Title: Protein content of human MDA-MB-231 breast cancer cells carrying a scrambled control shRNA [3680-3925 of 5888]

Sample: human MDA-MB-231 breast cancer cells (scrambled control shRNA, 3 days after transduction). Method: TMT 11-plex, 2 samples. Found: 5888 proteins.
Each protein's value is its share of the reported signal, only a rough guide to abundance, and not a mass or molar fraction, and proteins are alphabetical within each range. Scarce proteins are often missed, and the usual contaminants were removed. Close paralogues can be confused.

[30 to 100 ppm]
Gene	Accession	Description
ABLIM3	O94929	Actin-binding LIM protein 3
ABRAXAS1	Q6UWZ7	BRCA1-A complex subunit Abraxas 1
ACAD8	Q9UKU7	Isobutyryl-CoA dehydrogenase, mitochondrial
AFG2B	Q9BVQ7	ATPase family gene 2 protein homolog B
AGA	P20933	N(4)-(beta-N-acetylglucosaminyl)-L-asparaginase
AHCYL2	Q96HN2	Adenosylhomocysteinase 3
AHR	P35869	Aryl hydrocarbon receptor
AIF1L	Q9BQI0	Allograft inflammatory factor 1-like
AKR1C2	P52895	Aldo-keto reductase family 1 member C2
AKT1S1	Q96B36	Proline-rich AKT1 substrate 1
ALG5	Q9Y673	Dolichyl-phosphate beta-glucosyltransferase
ANAPC1	Q9H1A4	Anaphase-promoting complex subunit 1
ANAPC10	Q9UM13	Anaphase-promoting complex subunit 10
AP3S1	Q92572	AP-3 complex subunit sigma-1
AQR	O60306	RNA helicase aquarius
ARL6IP5	O75915	PRA1 family protein 3
ARMCX3	Q9UH62	Armadillo repeat-containing X-linked protein 3
BAZ2A	Q9UIF9	Bromodomain adjacent to zinc finger domain protein 2A
BLOC1S2	Q6QNY1	Biogenesis of lysosome-related organelles complex 1 subunit 2
CARS2	Q9HA77	Probable cysteine--tRNA ligase, mitochondrial
CCDC90B	Q9GZT6	Coiled-coil domain-containing protein 90B, mitochondrial
CCNB2	O95067	G2/mitotic-specific cyclin-B2
CDC6	Q99741	Cell division control protein 6 homolog
CDKN1A	P38936	Cyclin-dependent kinase inhibitor 1
CENPS	Q8N2Z9	Centromere protein S
CFAP298	P57076	Cilia- and flagella-associated protein 298
CKS1B	P61024	Cyclin-dependent kinases regulatory subunit 1
COL13A1	Q5TAT6	Collagen alpha-1(XIII) chain
COL1A2	P08123	Collagen alpha-2(I) chain
COL6A1	P12109	Collagen alpha-1(VI) chain
COL6A3	P12111	Collagen alpha-3(VI) chain
CPPED1	Q9BRF8	Serine/threonine-protein phosphatase CPPED1
CREB1	P16220	Cyclic AMP-responsive element-binding protein 1
CRYBG2	Q8N1P7	Beta/gamma crystallin domain-containing protein 2
CTBS	Q01459	Di-N-acetylchitobiase
DAB2IP	Q5VWQ8	Disabled homolog 2-interacting protein
DAG1	Q14118	Dystroglycan 1
DCAF13	Q9NV06	DDB1- and CUL4-associated factor 13
DDA1	Q9BW61	DET1- and DDB1-associated protein 1
DHX57	Q6P158	Putative ATP-dependent RNA helicase DHX57
DICER1	Q9UPY3	Endoribonuclease Dicer
DPH2	Q9BQC3	2-(3-amino-3-carboxypropyl)histidine synthase subunit 2
DUS3L	Q96G46	tRNA-dihydrouridine(47) synthase [NAD(P)(+)]-like
DUSP4	Q13115	Dual specificity protein phosphatase 4
EGLN1	Q9GZT9	Egl nine homolog 1
ELMO2	Q96JJ3	Engulfment and cell motility protein 2
ELP4	Q96EB1	Elongator complex protein 4
EMC7	Q9NPA0	Endoplasmic reticulum membrane protein complex subunit 7
EPB41L5	Q9HCM4	Band 4.1-like protein 5
ETFDH	Q16134	Electron transfer flavoprotein-ubiquinone oxidoreductase, mitochondrial
EVI5L	Q96CN4	EVI5-like protein
FCGRT	P55899	IgG receptor FcRn large subunit p51
FDX1	P10109	Adrenodoxin, mitochondrial
FKBP7	Q9Y680	Peptidyl-prolyl cis-trans isomerase FKBP7
FRMD6	Q96NE9	FERM domain-containing protein 6
FTSJ1	Q9UET6	tRNA (cytidine(32)/guanosine(34)-2'-O)-methyltransferase
GALNT3	Q14435	Polypeptide N-acetylgalactosaminyltransferase 3
GCA	P28676	Grancalcin
GET4	Q7L5D6	Golgi to ER traffic protein 4 homolog
GLA	P06280	Alpha-galactosidase A
GNA11	P29992	Guanine nucleotide-binding protein subunit alpha-11
GON7	Q9BXV9	EKC/KEOPS complex subunit GON7
GORASP2	Q9H8Y8	Golgi reassembly-stacking protein 2
GSTM1	P09488	Glutathione S-transferase Mu 1
GSTM2	P28161	Glutathione S-transferase Mu 2
GSTT2B	P0CG30	Glutathione S-transferase theta-2B
GUK1	Q16774	Guanylate kinase
HAUS3	Q68CZ6	HAUS augmin-like complex subunit 3
HAUS8	Q9BT25	HAUS augmin-like complex subunit 8
HEATR1	Q9H583	HEAT repeat-containing protein 1
HIF1AN	Q9NWT6	Hypoxia-inducible factor 1-alpha inhibitor
HLTF	Q14527	Helicase-like transcription factor
HOOK1	Q9UJC3	Protein Hook homolog 1
HOOK2	Q96ED9	Protein Hook homolog 2
HSF1	Q00613	Heat shock factor protein 1
HTRA2	O43464	Serine protease HTRA2, mitochondrial
IGF1R	P08069	Insulin-like growth factor 1 receptor
IMP3	Q9NV31	U3 small nucleolar ribonucleoprotein protein IMP3
ISYNA1	Q9NPH2	Inositol-3-phosphate synthase 1
ITPK1	Q13572	Inositol-tetrakisphosphate 1-kinase
JUN	P05412	Transcription factor Jun
KHDC4	Q7Z7F0	KH homology domain-containing protein 4
KNOP1	Q1ED39	Lysine-rich nucleolar protein 1
LAMP2	P13473	Lysosome-associated membrane glycoprotein 2
LGMN	Q99538	Legumain
LXN	Q9BS40	Latexin
MACC1	Q6ZN28	Metastasis-associated in colon cancer protein 1
MAEA	Q7L5Y9	E3 ubiquitin-protein transferase MAEA
MDM4	O15151	Protein Mdm4
MED22	Q15528	Mediator of RNA polymerase II transcription subunit 22
MICOS13	Q5XKP0	MICOS complex subunit MIC13
MICU2	Q8IYU8	Calcium uptake protein 2, mitochondrial
MLF2	Q15773	Myeloid leukemia factor 2
MLPH	Q9BV36	Melanophilin
MOV10	Q9HCE1	Helicase MOV-10
MPZL1	O95297	Myelin protein zero-like protein 1
MRI1	Q9BV20	Methylthioribose-1-phosphate isomerase
MRPL55	Q7Z7F7	Large ribosomal subunit protein mL55
MRPS25	P82663	Small ribosomal subunit protein mS25
MRPS30	Q9NP92	Large ribosomal subunit protein mL65
MTFR1L	Q9H019	Mitochondrial fission regulator 1-like
MTRES1	Q9P0P8	Mitochondrial transcription rescue factor 1
MYL9	P24844	Myosin regulatory light polypeptide 9
NCDN	Q9UBB6	Neurochondrin
NDUFAF1	Q9Y375	Complex I intermediate-associated protein 30, mitochondrial
NDUFB8	O95169	NADH dehydrogenase [ubiquinone] 1 beta subcomplex subunit 8, mitochondrial
NEGR1	Q7Z3B1	Neuronal growth regulator 1
NFIC	P08651	Nuclear factor 1 C-type
NFU1	Q9UMS0	NFU1 iron-sulfur cluster scaffold homolog, mitochondrial
NFX1	Q12986	Transcriptional repressor NF-X1
NME2P1	O60361	Putative nucleoside diphosphate kinase
NMI	Q13287	N-myc-interactor
NNMT	P40261	Nicotinamide N-methyltransferase
NOM1	Q5C9Z4	Nucleolar MIF4G domain-containing protein 1
NSRP1	Q9H0G5	Nuclear speckle splicing regulatory protein 1
NSUN4	Q96CB9	5-cytosine rRNA methyltransferase NSUN4
NT5C	Q8TCD5	5'(3')-deoxyribonucleotidase, cytosolic type
NUBP2	Q9Y5Y2	Cytosolic Fe-S cluster assembly factor NUBP2
PAIP2	Q9BPZ3	Polyadenylate-binding protein-interacting protein 2
PALS1	Q8N3R9	Protein PALS1
PCNT	O95613	Pericentrin
PELP1	Q8IZL8	Proline-, glutamic acid- and leucine-rich protein 1
PET100	P0DJ07	Protein PET100 homolog, mitochondrial
PIGR	P01833	Polymeric immunoglobulin receptor
PIH1D1	Q9NWS0	PIH1 domain-containing protein 1
PLAUR	Q03405	Urokinase plasminogen activator surface receptor
PLK1	P53350	Serine/threonine-protein kinase PLK1
PM20D2	Q8IYS1	Xaa-Arg dipeptidase
POLD2	P49005	DNA polymerase delta subunit 2
POLR1D	P0DPB6	DNA-directed RNA polymerases I and III subunit RPAC2
PPIAL4A	Q9Y536	Peptidyl-prolyl cis-trans isomerase A-like 4A
PPIG	Q13427	Peptidyl-prolyl cis-trans isomerase G
PPIL4	Q8WUA2	Peptidyl-prolyl cis-trans isomerase-like 4
PPP4C	P60510	Serine/threonine-protein phosphatase 4 catalytic subunit
PSPH	P78330	Phosphoserine phosphatase
PTMS	P20962	Parathymosin
PTPN14	Q15678	Tyrosine-protein phosphatase non-receptor type 14
PTPRF	P10586	Receptor-type tyrosine-protein phosphatase F
PTTG1IP	P53801	Pituitary tumor-transforming gene 1 protein-interacting protein
PUS1	Q9Y606	Pseudouridylate synthase 1 homolog
PVR	P15151	Poliovirus receptor
PYCR3	Q53H96	Pyrroline-5-carboxylate reductase 3
QSOX1	O00391	Sulfhydryl oxidase 1
QTRT2	Q9H974	Queuine tRNA-ribosyltransferase accessory subunit 2
RABEPK	Q7Z6M1	Rab9 effector protein with kelch motifs
RABL3	Q5HYI8	Rab-like protein 3
RGS3	P49796	Regulator of G-protein signaling 3
RNF181	Q9P0P0	E3 ubiquitin-protein ligase RNF181
RNF31	Q96EP0	E3 ubiquitin-protein ligase RNF31
RPUSD2	Q8IZ73	Pseudouridylate synthase RPUSD2
RSBN1	Q5VWQ0	Lysine-specific demethylase 9
RYBP	Q8N488	RING1 and YY1-binding protein
S100A9	P06702	Protein S100-A9
SAMD1	Q6SPF0	Sterile alpha motif domain-containing protein 1
SAP30	O75446	Histone deacetylase complex subunit SAP30
SCAMP3	O14828	Secretory carrier-associated membrane protein 3
SERPINF1	P36955	Pigment epithelium-derived factor
SH3D19	Q5HYK7	SH3 domain-containing protein 19
SIRT5	Q9NXA8	NAD-dependent protein deacylase sirtuin-5, mitochondrial
SLC35A4	L0R6Q1	SLC35A4 upstream open reading frame protein
SLC44A2	Q8IWA5	Choline transporter-like protein 2
SLC7A5	Q01650	Large neutral amino acids transporter small subunit 1
SMAD5	Q99717	Mothers against decapentaplegic homolog 5
SMG9	Q9H0W8	Nonsense-mediated mRNA decay factor SMG9
SORBS3	O60504	Vinexin
SPAST	Q9UBP0	Spastin
SPCS3	P61009	Signal peptidase complex subunit 3
SPIN1	Q9Y657	Spindlin-1
SPINT2	O43291	Kunitz-type protease inhibitor 2
SRSF4	Q08170	Serine/arginine-rich splicing factor 4
STAG1	Q8WVM7	Cohesin subunit SA-1
SYNE3	Q6ZMZ3	Nesprin-3
SYNJ2BP	P57105	Synaptojanin-2-binding protein
SYTL4	Q96C24	Synaptotagmin-like protein 4
TAMM41	Q96BW9	Phosphatidate cytidylyltransferase, mitochondrial
TANK	Q92844	TRAF family member-associated NF-kappa-B activator
TAP1	Q03518	Antigen peptide transporter 1
TAPBP	O15533	Tapasin
TBC1D15	Q8TC07	TBC1 domain family member 15
TDP1	Q9NUW8	Tyrosyl-DNA phosphodiesterase 1
TERF2	Q15554	Telomeric repeat-binding factor 2
TFB2M	Q9H5Q4	Dimethyladenosine transferase 2, mitochondrial
TFCP2	Q12800	Alpha-globin transcription factor CP2
TFE3	P19532	Transcription factor E3
TOE1	Q96GM8	Target of EGR1 protein 1
TRIM21	P19474	E3 ubiquitin-protein ligase TRIM21
TRIM26	Q12899	Tripartite motif-containing protein 26
TTL	Q8NG68	Tubulin--tyrosine ligase
TUBB2B	Q9BVA1	Tubulin beta-2B chain
TUFT1	Q9NNX1	Tuftelin
UBA5	Q9GZZ9	Ubiquitin-like modifier-activating enzyme 5
UFM1	P61960	Ubiquitin-fold modifier 1
UQCC2	Q9BRT2	Ubiquinol-cytochrome c reductase complex assembly factor 2
USE1	Q9NZ43	Vesicle transport protein USE1
WASF1	Q92558	Actin-binding protein WASF1
WDR13	Q9H1Z4	WD repeat-containing protein 13
WDR55	Q9H6Y2	WD repeat-containing protein 55
WIPF2	Q8TF74	WAS/WASL-interacting protein family member 2
WIPI2	Q9Y4P8	WD repeat domain phosphoinositide-interacting protein 2
WWC1	Q8IX03	Protein KIBRA
ZCCHC9	Q8N567	Zinc finger CCHC domain-containing protein 9
ZFAND5	O76080	AN1-type zinc finger protein 5
ZFYVE16	Q7Z3T8	Zinc finger FYVE domain-containing protein 16
ZMYM4	Q5VZL5	Zinc finger MYM-type protein 4
ZNF512B	Q96KM6	Zinc finger protein 512B
ZWILCH	Q9H900	Protein zwilch homolog

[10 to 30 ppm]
Gene	Accession	Description
ACP2	P11117	Lysosomal acid phosphatase
ACTR5	Q9H9F9	Actin-related protein 5
AK6	Q9Y3D8	Adenylate kinase isoenzyme 6
BAG1	Q99933	BAG family molecular chaperone regulator 1
BCAS3	Q9H6U6	BCAS3 microtubule associated cell migration factor
C1orf50	Q9BV19	Uncharacterized protein C1orf50
CCDC51	Q96ER9	Mitochondrial potassium channel
CHAF1A	Q13111	Chromatin assembly factor 1 subunit A
CHCHD6	Q9BRQ6	MICOS complex subunit MIC25
DHCR24	Q15392	Delta(24)-sterol reductase
DHODH	Q02127	Dihydroorotate dehydrogenase (quinone), mitochondrial
DHX33	Q9H6R0	ATP-dependent RNA helicase DHX33
DVL2	O14641	Segment polarity protein dishevelled homolog DVL-2
EML3	Q32P44	Echinoderm microtubule-associated protein-like 3
ENY2	Q9NPA8	Transcription and mRNA export factor ENY2
FDFT1	P37268	Squalene synthase
FNBP4	Q8N3X1	Formin-binding protein 4
GGPS1	O95749	Geranylgeranyl pyrophosphate synthase
IBTK	Q9P2D0	Inhibitor of Bruton tyrosine kinase
ICA1	Q05084	Islet cell autoantigen 1
IFT27	Q9BW83	Intraflagellar transport protein 27 homolog
KCTD10	Q9H3F6	BTB/POZ domain-containing adapter for CUL3-mediated RhoA degradation protein 3
KEAP1	Q14145	Kelch-like ECH-associated protein 1
LEMD3	Q9Y2U8	Inner nuclear membrane protein Man1
MRPS6	P82932	Small ribosomal subunit protein bS6m
NAA20	P61599	N-alpha-acetyltransferase 20
NDUFAF3	Q9BU61	NADH dehydrogenase [ubiquinone] 1 alpha subcomplex assembly factor 3
NFAT5	O94916	Nuclear factor of activated T-cells 5
OS9	Q13438	Protein OS-9
PARD6B	Q9BYG5	Partitioning defective 6 homolog beta
PPP1R8	Q12972	Nuclear inhibitor of protein phosphatase 1
RHPN2	Q8IUC4	Rhophilin-2
RIC8A	Q9NPQ8	Chaperone Ric-8A
RNF213	Q63HN8	E3 ubiquitin-protein ligase RNF213
RPP25	Q9BUL9	Ribonuclease P protein subunit p25
SOAT1	P35610	Sterol O-acyltransferase 1
TOR1B	O14657	Torsin-1B
URGCP	Q8TCY9	Up-regulator of cell proliferation
WAC	Q9BTA9	WW domain-containing adapter protein with coiled-coil
ZMAT2	Q96NC0	Zinc finger matrin-type protein 2